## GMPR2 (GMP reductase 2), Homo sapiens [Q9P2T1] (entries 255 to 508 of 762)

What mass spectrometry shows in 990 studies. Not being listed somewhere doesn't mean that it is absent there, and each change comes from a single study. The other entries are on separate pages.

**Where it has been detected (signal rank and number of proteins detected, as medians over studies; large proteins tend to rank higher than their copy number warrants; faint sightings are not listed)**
PEER cells: no. 1600 of 3400 (1 study)
colon organoids: no. 1900 of 4800 (2 studies, 1200 to 2600)
IGROV1 cells: no. 2000 of 5200 (1 study)
MAST109 cells: no. 2600 of 8700 (1 study)
HepaRG cells: no. 1300 of 2200 (2 studies, 1200 to 1400)
aortic valve: no. 1700 of 3800 (1 study)
naive B cells: no. 1600 of 3300 (2 studies, 1200 to 2000)
KG-1 cells: no. 2200 of 6000 (1 study)
bone marrow mesenchymal stromal cells: no. 2100 of 5800 (1 study)
HPNE cells: no. 2000 of 4900 (1 study)
H9 embryonic stem cells: no. 1900 of 4600 (1 study)
HPAF-II cells: no. 1700 of 3800 (2 studies, 1400 to 2100)
iPSC-derived dopaminergic neurons: no. 2600 of 8800 (1 study)
3D bone model: no. 1600 of 3300 (1 study)
paraganglioma: no. 1600 of 3500 (1 study)
H441 cells: no. 2500 of 7700 (2 studies, 1600 to 3300)
SUM159PT cells: no. 2200 of 6000 (4 studies, 1300 to 2800)
RMG-1 cells: no. 1400 of 2500 (1 study)
CCRF-CEM cells: no. 1700 of 3600 (1 study)
KM12 cells: no. 2100 of 5500 (2 studies, 1900 to 2200)
NCI-H1975 cells: no. 2100 of 5500 (2 studies, 1600 to 2500)
iPSC-derived astrocytes (Homo sapiens with JC polyomavirus): no. 2400 of 7600 (1 study)
interventricular septum: no. 2100 of 5400 (1 study)
prostate cancer cells: no. 2800 of 9600 (1 study)
Huh1 cells: no. 2200 of 5900 (2 studies, 1700 to 2600)
stem cell-derived islets: no. 1900 of 4700 (1 study)
pancreatic duct-like organoids: no. 2000 of 5200 (2 studies, 1800 to 2200)
BEAS-2B cells: no. 2000 of 5100 (2 studies, 1800 to 2300)
intermediate monocytes: no. 1800 of 4100 (1 study)
A549 cells: no. 2400 of 6900 (19 studies, middle half 2200 to 2700)
brainstem organoids: no. 1600 of 3000 (1 study)
NALM-6 cells: no. 2600 of 8100 (1 study)
melanoma: no. 2400 of 7300 (3 studies, 1900 to 3400)
SaOS-2 cells: no. 2400 of 7000 (1 study)
H4 neuroglioma cells: no. 1700 of 3500 (1 study)
Burkitt lymphoma tumor: no. 2000 of 4900 (1 study)
air-liquid interface bronchial epithelial cultures (Homo sapiens with Rhinovirus C): no. 1200 of 1900 (1 study)
PSN1 cells: no. 2700 of 8900 (1 study)
MOLT-4 cells: no. 2100 of 5600 (2 studies, 1900 to 2300)
HUVEC-CS cells: no. 2200 of 5900 (1 study)
A549-hACE2 cells: no. 2300 of 6700 (1 study)
H226 cells: no. 1600 of 3100 (1 study)
iPSC-derived macrophages: no. 1900 of 4500 (4 studies, 1400 to 3800)
A549 cells (Homo sapiens with Severe acute respiratory syndrome coronavirus 2): no. 2200 of 6000 (2 studies, 1300 to 3100)
SNU-423 cells: no. 2300 of 6600 (1 study)
sperm: no. 1900 of 4500 (6 studies, 900 to 2700)
MDA-MB-231 cells: no. 2000 of 4600 (30 studies, middle half 1600 to 2800)
occipital cortex: no. 1800 of 3800 (1 study)
T47D cells: no. 2100 of 5300 (4 studies, 2000 to 4000)
MO3.13 cells: no. 1600 of 3200 (1 study)
KURAMOCHI cells: no. 2100 of 5100 (1 study)
iPSC-derived myoblasts: no. 2200 of 5700 (1 study)
LNCaP cells: no. 2300 of 6100 (6 studies, 1300 to 3200)
fibroblasts (Homo sapiens with Murine respirovirus): no. 2500 of 7300 (1 study)
THP-1 cells (Homo sapiens with Semliki Forest virus): no. 2000 of 4900 (1 study)
temporal cortex: no. 2000 of 4800 (2 studies, 2000 to 2100)
left atrium: no. 2100 of 5300 (1 study)
olfactory bulb: no. 1600 of 3000 (2 studies, 1400 to 1800)
NCI-H292 cells: no. 2300 of 6000 (1 study)
HT-1080 cells: no. 2100 of 5000 (5 studies, 1700 to 2800)
liver sinusoidal endothelial cells: no. 2400 of 6800 (1 study)
skull bone marrow: no. 1900 of 4300 (1 study)
Panc-1 cells: no. 2300 of 6200 (6 studies, 1300 to 2900)
HEK293T cells (Homo sapiens with Severe acute respiratory syndrome coronavirus 2): no. 2100 of 5200 (1 study)
LGG275 astrocytoma cells: no. 2100 of 5300 (1 study)
macrophages: no. 1800 of 3600 (2 studies, 1700 to 1900)
ovarian clear cell carcinoma cells: no. 2300 of 6100 (1 study)
hESC-derived organoids: no. 2500 of 7200 (1 study)
chronic lymphocytic leukemia cells: no. 1800 of 3800 (3 studies, 1500 to 2500)
podocytes: no. 1600 of 2900 (1 study)
Hep3B2.1-7 cells: no. 2400 of 6600 (1 study)
seminal vesicle: no. 1300 of 1800 (1 study)
monocyte-derived mature dendritic cells: no. 1800 of 3900 (1 study)
bone marrow stromal cells: no. 1600 of 2800 (2 studies, 950 to 2200)
NIH:OVCAR-3 cells: no. 2100 of 4900 (1 study)
MOLT-16 cells: no. 1700 of 3400 (1 study)
N/TERT keratinocytes: no. 2000 of 4700 (1 study)
lung: no. 2000 of 4700 (7 studies, 1400 to 2400)
KGN cells: no. 2000 of 4600 (2 studies, 1600 to 2400)
K029A cells: no. 2400 of 6600 (1 study)
NCI-H23 cells: no. 2200 of 5400 (2 studies, 1100 to 3300)
THP-1 macrophages: no. 2200 of 5500 (6 studies, 1700 to 2800)
OCI-AML5 cells: no. 2300 of 5900 (1 study)
KG-1a cells: no. 2300 of 6000 (1 study)
monocytes: no. 1500 of 2600 (2 studies, 1100 to 1900)
prostate: no. 1500 of 2500 (3 studies, 1500 to 2100)
A549-hACE2 cells (Homo sapiens with Severe acute respiratory syndrome coronavirus 2): no. 2400 of 6700 (1 study)
skin tumor: no. 2400 of 6500 (1 study)
monocyte-derived mature dendritic cells (Homo sapiens with Human alphaherpesvirus 1): no. 1900 of 3900 (1 study)
esophagus: no. 2300 of 5800 (3 studies, 1800 to 3500)
CD3+ T cells: no. 1700 of 3100 (1 study)
cerebral organoids: no. 2300 of 6100 (5 studies, 710 to 2700)
MDA-MB-468 cells: no. 2800 of 8800 (2 studies, 2300 to 3300)
epidermis of skin equivalent: no. 1800 of 3700 (1 study)
HSB-2 cells: no. 1700 of 3300 (1 study)
colon cancer cells: no. 2400 of 6100 (1 study)
SUP-T1 cells: no. 1600 of 2700 (2 studies)
T24 cells: no. 2700 of 7700 (2 studies, 2600 to 2700)
foreskin fibroblasts: no. 2200 of 5100 (2 studies, 1900 to 2400)
Capan-2 cells: no. 2100 of 4900 (1 study)
HCT116 cells: no. 2300 of 5700 (29 studies, middle half 1900 to 2700)
KARPAS-45 cells: no. 1800 of 3400 (1 study)
MCF7 and T47D cells: no. 2600 of 7400 (1 study)
lentoid bodies: no. 2900 of 8700 (1 study)
Hs 766T cells: no. 1600 of 2700 (1 study)
cultured cancer cells: no. 2800 of 8300 (1 study)
RPTEC/TERT1 cells: no. 1800 of 3300 (2 studies, 1600 to 1900)
AGS cells: no. 2500 of 6400 (2 studies, 1900 to 3000)
SK-N-SH cells: no. 1800 of 3300 (1 study)
pancreatic stellate cells: no. 2000 of 4200 (1 study)
cancer-associated fibroblasts: no. 2500 of 6700 (2 studies, 2200 to 2900)
iPSC-derived astrocytes: no. 2600 of 6900 (3 studies, 2000 to 2700)
iPSC-derived midbrain dopaminergic neurons: no. 2600 of 6800 (2 studies, 2200 to 2900)
QBI-293 cells: no. 2600 of 7000 (1 study)
intestine: no. 1400 of 2200 (1 study)
urine: no. 1400 of 2000 (1 study)
BxPC-3 cells: no. 1800 of 3400 (2 studies)
sputum: no. 1600 of 2600 (1 study)
exocrine pancreas parenchyma: no. 1500 of 2500 (1 study)
HEK293T cells: no. 2400 of 5700 (34 studies, middle half 1900 to 3100)
monocyte-derived mature dendritic cells (Homo sapiens with Human alphaherpesvirus 2): no. 1900 of 3900 (1 study)
MD55A3 cells: no. 2700 of 7700 (1 study)
myotubes: no. 2200 of 4800 (1 study)
right atrium: no. 2300 of 5200 (2 studies, 2200 to 2300)
colon submucosa/wall: no. 1700 of 3000 (1 study)
iPSC-derived neurons: no. 2600 of 6900 (5 studies, 2100 to 4400)
low-density neutrophils: no. 1800 of 3200 (1 study)
skeletal muscle myotubes: no. 1800 of 3400 (2 studies, 1600 to 2100)
cortical organoids: no. 2200 of 4900 (4 studies, 2100 to 3100)
jejunal enteroids: no. 2600 of 6700 (1 study)
KCNR cells: no. 2900 of 8700 (1 study)
transplanted colon organoids: no. 2600 of 6700 (1 study)
ReN-derived astrocytes: no. 1500 of 2300 (1 study)
SK-N-SH cells (Homo sapiens with West Nile virus): no. 1800 of 3200 (1 study)
DLD-1 cells: no. 2000 of 3800 (9 studies, middle half 1800 to 2400)
granulosa cells: no. 2400 of 5700 (1 study)
CaOV3 cells: no. 2300 of 5000 (1 study)
CD4+ CAR-T cells: no. 2300 of 5100 (1 study)
MUTZ-3 cells: no. 2100 of 4200 (1 study)
cancer cell lines: no. 2600 of 6900 (2 studies, 2500 to 2800)
HPB-ALL cells: no. 1800 of 3200 (1 study)
SK-N-BE(2) cells: no. 2600 of 6600 (2 studies, 2000 to 3200)
cardiac fibroblasts: no. 1800 of 3200 (2 studies, 1500 to 2100)
BT-20 cells: no. 2500 of 6000 (2 studies)
myocardium: no. 2500 of 6000 (1 study)
LS174T cells: no. 2200 of 4700 (2 studies, 1800 to 2600)
SK-N-SH cells (Homo sapiens with Japanese encephalitis virus): no. 1800 of 3200 (1 study)
H1299 cells: no. 2800 of 7500 (2 studies, 2100 to 3500)
LUHMES cells: no. 2200 of 4700 (2 studies, 1700 to 2700)
dermal lymphatic endothelial cells: no. 2200 of 4600 (1 study)
OCI-Ly1 cells: no. 2900 of 7900 (1 study)
SK-N-SH cells (Homo sapiens with Severe acute respiratory syndrome coronavirus 2): no. 2200 of 4600 (1 study)
iPSC-derived neuronal cells: no. 2800 of 7600 (1 study)
BE(2)-C cells: no. 2800 of 7400 (1 study)
mature monocyte-derived dendritic cells: no. 2000 of 3800 (1 study)
ME-1 cells: no. 2500 of 5800 (1 study)
regulatory T cells: no. 1800 of 3100 (1 study)
A431 cells: no. 2900 of 7900 (3 studies, 2800 to 4500)
AMO-1 cells: no. 1700 of 2600 (1 study)
Huh7 cells: no. 2800 of 7500 (8 studies, middle half 2300 to 3200)
mesangial cells: no. 2700 of 6800 (1 study)
HEK293 cells: no. 2700 of 7000 (33 studies, middle half 2300 to 3300)
MOLM-13 cells: no. 2500 of 5800 (3 studies, 1800 to 2900)
K562 cells: no. 2700 of 7000 (15 studies, middle half 2500 to 3700)
pericytes: no. 2600 of 6500 (1 study)
high-grade glioma: no. 2200 of 4600 (1 study)
THP-1 macrophages (Homo sapiens with Vaccinia virus): no. 2800 of 7200 (1 study)
iris: no. 1700 of 2800 (1 study)
JSQ-3 cells: no. 1900 of 3300 (1 study)
PC-3 cells: no. 2700 of 6900 (7 studies, 1900 to 4100)
femoral artery: no. 2000 of 3600 (1 study)
SW620 cells: no. 2700 of 6700 (4 studies, 1500 to 3200)
patient-derived glioblastoma cells: no. 2100 of 4100 (1 study)
A549 cells (Homo sapiens with Influenza A virus): no. 2800 of 7100 (4 studies, 1800 to 3600)
urinary bladder: no. 2200 of 4600 (1 study)
LOUCY cells: no. 2000 of 3600 (1 study)
anus: no. 1700 of 2600 (1 study)
AsPC-1 cells: no. 2100 of 4000 (3 studies, 1500 to 2200)
pancreas: no. 2600 of 6200 (3 studies, 1600 to 3100)
blood neutrophils: no. 2100 of 4000 (7 studies, 1300 to 2600)
SUIT-2 cells: no. 1600 of 2500 (1 study)
trophectoderm-like cells: no. 3100 of 8600 (1 study)
synovial membrane: no. 2800 of 7000 (1 study)
gastric cancer cell lines: no. 2900 of 7500 (1 study)
pluripotent stem cell-derived neurons: no. 2100 of 4100 (1 study)
astrocytes: no. 2100 of 4000 (3 studies, 1400 to 2500)
double-positive cells: no. 2500 of 5800 (1 study)
HL-60 cells: no. 2500 of 5500 (4 studies, 1700 to 3000)
entorhinal cortex: no. 2300 of 4800 (1 study)
colon mucosa: no. 2100 of 3700 (4 studies, 1700 to 2300)
P12-ICHIKAWA cells: no. 1900 of 3300 (1 study)
glioma stem cells: no. 3100 of 8500 (2 studies, 2000 to 4200)
Flp-In 293 cells: no. 3000 of 7700 (1 study)
RERF-LC-KJ cells: no. 1900 of 3300 (1 study)
MCF-7 cells: no. 2600 of 5900 (22 studies, middle half 1700 to 3000)
aortic smooth muscle cells: no. 2500 of 5300 (1 study)
conventional CD4+ T cells: no. 1900 of 3000 (1 study)
iPS cells: no. 2900 of 7100 (2 studies, 2400 to 3300)
fibroblasts: no. 2800 of 6800 (5 studies, 1500 to 4300)
KMS-34 cells: no. 2300 of 4700 (1 study)
OCI-AML2 cells: no. 2500 of 5200 (2 studies, 1800 to 3200)
dental pulp stem cells: no. 2300 of 4400 (1 study)
HAP1 cells: no. 2900 of 7100 (10 studies, middle half 2700 to 3100)
cerebellum: no. 2100 of 3800 (3 studies, 1800 to 2400)
OE33 cells: no. 2300 of 4600 (2 studies, 1600 to 3100)
VL-17A cells: no. 2700 of 6100 (1 study)
RD cells: no. 3000 of 7700 (2 studies, 2600 to 3400)
CD8+ CAR-T cells: no. 2800 of 6400 (1 study)
UPMM2 cells: no. 1900 of 3000 (1 study)
Mono-Mac-6 cells: no. 2700 of 6000 (1 study)
temporal lobe: no. 2100 of 3800 (1 study)
iPSC-derived cortical neurons: no. 2600 of 5500 (2 studies, 2400 to 2800)
placenta: no. 1700 of 2500 (1 study)
RCC4 cells: no. 2800 of 6300 (1 study)
EGI-1 cells: no. 2700 of 5800 (1 study)
22Rv1 cells: no. 2600 of 5600 (6 studies, 1400 to 3400)
skin-derived mast cells: no. 2200 of 4100 (1 study)
GP2d cells: no. 2800 of 6200 (1 study)
LP-1 cells: no. 3200 of 8100 (1 study)
left ventricle: no. 2800 of 6200 (3 studies, 2200 to 3000)
Caco-2 cells (Homo sapiens with Severe acute respiratory syndrome coronavirus 2): no. 2500 of 5100 (4 studies, 2000 to 3400)
HMC3 cells: no. 3200 of 8200 (1 study)
SD-1 cells: no. 2700 of 5700 (1 study)
neural stem cells: no. 3200 of 8400 (2 studies, 2800 to 3600)
Purkinje cells: no. 2100 of 3400 (1 study)
heart: no. 2300 of 4200 (1 study)
neurons: no. 2700 of 5800 (1 study)
skin fibroblasts: no. 2300 of 4100 (5 studies, 1600 to 2700)
SW48 cells: no. 2100 of 3400 (1 study)
U251 cells: no. 2900 of 6600 (2 studies, 2300 to 3500)
293T cells (Homo sapiens with Severe acute respiratory syndrome coronavirus 2): no. 3100 of 7600 (1 study)
jejunal mucosa: no. 2900 of 6400 (1 study)
stem cell-derived cerebral organoids: no. 2700 of 5600 (1 study)
WM239A cells: no. 3000 of 7200 (1 study)
peripheral blood leukemia cells: no. 2700 of 5600 (3 studies, 2600 to 3300)
sensorimotor cortex: no. 2000 of 3200 (1 study)
HFF-1 cells: no. 2600 of 5400 (3 studies, 2400 to 3000)
293T cells: no. 2600 of 5400 (2 studies, 2100 to 3200)
Caki-2 cells: no. 2100 of 3300 (1 study)
OV231 cells: no. 3100 of 7200 (1 study)
A1847 cells: no. 2400 of 4400 (1 study)
bone marrow mesenchymal stem cells: no. 2700 of 5500 (2 studies, 1600 to 3800)
2-cell embryo: no. 2800 of 6100 (1 study)
OCI cells: no. 2000 of 2900 (1 study)
pericytes (Homo sapiens with Human immunodeficiency virus 1 with Severe acute respiratory syndrome coronavirus 2): no. 2900 of 6500 (1 study)
skeletal muscle: no. 2500 of 4700 (3 studies, 1600 to 3400)
colorectal adenoma: no. 2900 of 6300 (2 studies, 2100 to 3700)
2102Ep cells: no. 2100 of 3200 (1 study)
Ewing sarcoma xenograft tumors (Homo sapiens with Mus musculus): no. 2700 of 5600 (1 study)
diffuse intrinsic pontine glioma cells: no. 2100 of 3300 (1 study)
tumor pericytes: no. 2700 of 5600 (1 study)
Calu-3 cells (Homo sapiens with Severe acute respiratory syndrome coronavirus 2): no. 3200 of 7400 (4 studies, 1600 to 4000)
SET-2 cells: no. 2800 of 5900 (1 study)
UPMM3 cells: no. 2100 of 3200 (1 study)